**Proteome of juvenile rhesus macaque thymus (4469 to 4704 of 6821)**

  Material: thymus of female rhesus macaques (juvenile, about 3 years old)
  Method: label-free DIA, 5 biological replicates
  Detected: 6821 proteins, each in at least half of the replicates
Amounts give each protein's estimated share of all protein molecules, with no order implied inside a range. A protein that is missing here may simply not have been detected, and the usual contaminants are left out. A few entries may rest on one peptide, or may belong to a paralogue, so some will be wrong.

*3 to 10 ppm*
Gene or accession	Name
A0A1D5Q0A6	
A0A1D5Q0I4	
A0A1D5Q111	
A0A1D5Q151	Nuclear nucleic acid-binding protein C1D
A0A1D5Q3U6	
A0A1D5Q6V5	
A0A1D5Q9W9	
A0A1D5QB52	
A0A1D5QBM2	
A0A1D5QC65	
A0A1D5QF62	
A0A1D5QGX4	
A0A1D5QHE9	
A0A1D5QIR0	
A0A1D5QNT4	
A0A1D5QPQ1	
A0A1D5QY03	
A0A1D5QZ93	
A0A1D5R1G4	
A0A1D5R2B2	
A0A1D5R436	
A0A1D5R6W1	
A0A1D5R6Y9	
A0A1D5R9X4	
A0A1D5RAC9	
A0A1D5RCC5	
A0A1D5RDG2	
A0A1D5REK6	
A0A1D5RFM4	
A0A1D5RFZ9	
A0A1D5RGV2	Ig-like domain-containing protein
ABAT	4-aminobutyrate aminotransferase
ABCD1	ATP binding cassette subfamily D member 1
ABI3	ABI gene family member 3
ACOT8	Acyl-coenzyme A thioesterase 8
ADD2	Adducin 2
ADSSL1	Adenylosuccinate synthetase isozyme 1
AGPAT5	1-acyl-sn-glycerol-3-phosphate acyltransferase epsilon
ANKMY2	Ankyrin repeat and MYND domain-containing protein 2
ANKRD13A	Ankyrin repeat domain-containing protein 13A
ANO6	Anoctamin
ARB2A	ARB2 cotranscriptional regulator A
ARFGAP3	ADP-ribosylation factor GTPase-activating protein 3
ARFIP1	ADP ribosylation factor interacting protein 1
ARID2	AT-rich interactive domain-containing protein 2
ARID4B	AT-rich interactive domain-containing protein 4B
ARL15	ADP-ribosylation factor-like protein 15
ATG4B	Cysteine protease
BET1L	BET1-like protein
BPI	Bactericidal permeability-increasing protein
BRCC3	Lys-63-specific deubiquitinase
C1H1orf50	Chromosome 1 C1orf50 homolog
C3	Complement C3
CEP250	Centrosomal protein 250
CFH-L	Complement factor H-like protein
CLEC2D	C-type lectin domain family 2 member D
CMPK2	UMP-CMP kinase 2, mitochondrial
CNST	Consortin, connexin sorting protein
COG5	Conserved oligomeric Golgi complex subunit 5
COMMD7	COMM domain containing 7
CYB5R2	NADH-cytochrome b5 reductase
DAP	Death-associated protein 1
DIS3L2	DIS3-like exonuclease 2
DMAC2L	ATP synthase subunit s, mitochondrial
DMXL1	DmX-like protein 1
DNAJC13	DnaJ heat shock protein family (Hsp40) member C13
DNPH1	2'-deoxynucleoside 5'-phosphate N-hydrolase 1
DPEP1	Dipeptidase
DSN1	DSN1 component of MIS12 kinetochore complex
DTD1	D-aminoacyl-tRNA deacylase
EARS2	Nondiscriminating glutamyl-tRNA synthetase EARS2, mitochondrial
EGK_01260	RFX-type winged-helix domain-containing protein
EGK_02007	UPAR/Ly6 domain-containing protein
EGK_03025	2-amino-3-ketobutyrate coenzyme A ligase, mitochondrial
EGK_04479	Interferon-induced helicase C domain-containing protein 1
EGK_05146	Transmembrane protein 214
EGK_10754	DNA-directed RNA polymerase I subunit RPA34
EGK_11415	Phosphatidate cytidylyltransferase, mitochondrial
EGK_11716	FYVE and coiled-coil domain-containing protein 1
EGK_12185	Programmed cell death 6-interacting protein
EGK_13417	Sorting nexin-8
EGK_14568	Histone H2B
EGK_14923	rRNA biogenesis protein RRP36
EGK_15513	Afadin
EGK_18416	GOLD domain-containing protein
EGK_19558	Junctional cadherin 5 associated
EGK_20166	Uroporphyrinogen-III synthase
EHMT2	[histone H3]-lysine(9) N-methyltransferase
ELOVL4	Elongation of very long chain fatty acids protein 4
ELP2	Elongator complex protein 2
ENDOD1	Endonuclease domain containing 1
EXOC7	Exocyst complex component 7
EXOG	Exo/endonuclease G
EZH2	Histone-lysine N-methyltransferase EZH2
F6QTW0	
F6RPS6	
F6RYY2	
F6S387	
F6SC78	
F6UFR3	
F6WNP1	
F6X6E4	
F7A2P7	40-kDa huntingtin-associated protein
F7ASL5	
F7DZP0	
F7EFW1	Ectonucleoside triphosphate diphosphohydrolase 1
F7EVE2	
F7F3T0	
F7GTV9	
F7H4K6	
F7HF51	
F7HPR8	
FAM160B1	Protein FAM160B1 isoform a
FBXO4	F-box only protein 4
FHL3	Four and a half LIM domains protein 3
FIZ1	Flt3-interacting zinc finger protein 1
FOXRED1	FAD-dependent oxidoreductase domain-containing protein 1
G7MIC8	
G7MJ24	
GALNT1	Polypeptide N-acetylgalactosaminyltransferase
GGA2	Golgi associated, gamma adaptin ear containing, ARF binding protein 2
GINS1	DNA replication complex GINS protein PSF1
GINS2	DNA replication complex GINS protein PSF2
HARS2	histidine--tRNA ligase
HCCS	Holocytochrome c-type synthase
HIRA	Protein HIRA
HYPK	Huntingtin interacting protein K
ICA1	Islet cell autoantigen 1
IFI44L	Interferon-induced protein 44-like
IGFBP7	Insulin-like growth factor-binding protein 7
IGSF8	Immunoglobulin superfamily member 8
IMP3	U3 small nucleolar ribonucleoprotein protein IMP3
INTS10	Integrator complex subunit 10
ITM2A	Integral membrane protein 2
KANK1	KN motif and ankyrin repeat domains 1
LOC100430319	PZP alpha-2-macroglobulin like
LOC719690	Unconventional myosin-IXb
LYRM4	LYR motif-containing protein 4 isoform 1
MAD1L1	Mitotic spindle assembly checkpoint protein MAD1
MAIP1	Matrix AAA peptidase interacting protein 1
MAP3K20	Mitogen-activated protein kinase kinase kinase 20
MAPT	Microtubule-associated protein
MAZ	Myc-associated zinc finger protein
MCUR1	Mitochondrial calcium uniporter regulator 1
MDM1	Nuclear protein MDM1
MED14	Mediator of RNA polymerase II transcription subunit 14
MFF	Mitochondrial fission factor
MIDEAS	Mitotic deacetylase associated SANT domain protein
MOV10	RNA helicase
MRPL14	Large ribosomal subunit protein uL14m
MRPL44	Large ribosomal subunit protein mL44
MTFR1L	Mitochondrial fission regulator
NAB2	NGFI-A binding protein 2
NCAPH2	Condensin-2 complex subunit H2
NCF2	Neutrophil cytosol factor 2
NEU1	Sialidase-1
NOA1	Nitric oxide associated 1
NPL	N-acetylneuraminate lyase
NRP1	Neuropilin
NSUN4	5-cytosine rRNA methyltransferase NSUN4
ORMDL1	ORM1-like protein
PARP4	Poly [ADP-ribose] polymerase
PATL1	Protein PAT1 homolog 1
PGPEP1	Pyroglutamyl-peptidase I
PHAX	Phosphorylated adapter RNA export protein
PHPT1	14 kDa phosphohistidine phosphatase
PKNOX2	PBX/knotted 1 homeobox 2
PLCB2	1-phosphatidylinositol 4,5-bisphosphate phosphodiesterase
PLEK	Pleckstrin
PLOD3	procollagen-lysine 5-dioxygenase
PPP1R10	Serine/threonine-protein phosphatase 1 regulatory subunit 10
PSMB5	Proteasome subunit beta
PSTPIP1	Proline-serine-threonine phosphatase-interacting protein 1
PTBP1	Polypyrimidine tract-binding protein 1
PTPRF	Receptor-type tyrosine-protein phosphatase F
PUM3	Pumilio homolog 3
PUS1	Pseudouridylate synthase 1 homolog
PUS7	Pseudouridylate synthase 7 homolog
PXMP2	Peroxisomal membrane protein 2
RBL2	Retinoblastoma-like protein 2
RERE	Arginine-glutamic acid dipeptide repeats protein
RFX1	Regulatory factor X1
RNF25	Ring finger protein 25
RNGTT	mRNA-capping enzyme
RPP30	Ribonuclease P protein subunit p30
RSRC2	Arginine/serine-rich coiled-coil protein 2
SAP130	Sin3A associated protein 130
SAT2	Spermidine/spermine N1-acetyltransferase family member 2
SCYL1	N-terminal kinase-like protein
SENP7	SUMO specific peptidase 7
SETD1A	[histone H3]-lysine(4) N-methyltransferase
SETX	Probable helicase senataxin
SFSWAP	Splicing factor SWAP
SLAIN2	SLAIN motif family member 2
SLC33A1	Acetyl-coenzyme A transporter 1
SLC39A11	Zinc transporter ZIP11
SLMAP	Sarcolemmal membrane-associated protein
SMTN	Smoothelin
SNIP1	Smad nuclear-interacting protein 1
SP1	Sp1 transcription factor
SPAST	Spastin
SPRYD7	SPRY domain-containing protein 7
STAMBP	STAM-binding protein
STAU2	Double-stranded RNA-binding protein Staufen homolog 2
STX8	Syntaxin-8
SUN1	Sad1 and UNC84 domain containing 1
SYTL1	Synaptotagmin-like protein 1
THG1L	tRNA(His) guanylyltransferase
TJP1	Zona occludens protein 1
TMEM135	Transmembrane protein 135
TMEM171	Transmembrane protein 171
TMEM201	Transmembrane protein 201
TMEM245	Transmembrane protein 245
TMEM55B	Phosphatidylinositol-4,5-bisphosphate 4-phosphatase
TMEM9B	TMEM9 domain family member B
TNFAIP3	Tumor necrosis factor alpha-induced protein 3
TNRC18	Trinucleotide repeat containing 18
TOE1	Target of EGR1 protein 1
TOR1AIP2	Torsin A interacting protein 2
TRAPPC11	Trafficking protein particle complex subunit 11
TRIP4	Activating signal cointegrator 1
UBA5	Ubiquitin-like modifier-activating enzyme 5
UBE2F	Ubiquitin conjugating enzyme E2 F (putative)
USP24	Ubiquitin carboxyl-terminal hydrolase 24
VCPIP1	Deubiquitinating protein VCPIP1
VHL	von Hippel-Lindau disease tumor suppressor
VPS4A	Beta-2-syntrophin
WARS2	Tryptophan--tRNA ligase, mitochondrial
WDHD1	WD repeat and HMG-box DNA-binding protein 1
WDR3	WD repeat-containing protein 3
WIPI2	WD repeat domain phosphoinositide-interacting protein 2
YIPF4	Protein YIPF
YPEL5	Protein yippee-like
ZBED1	Polyprenol dehydrogenase
ZMYND8	Protein kinase C-binding protein 1 isoform b
ZW10	Centromere/kinetochore protein zw10 homolog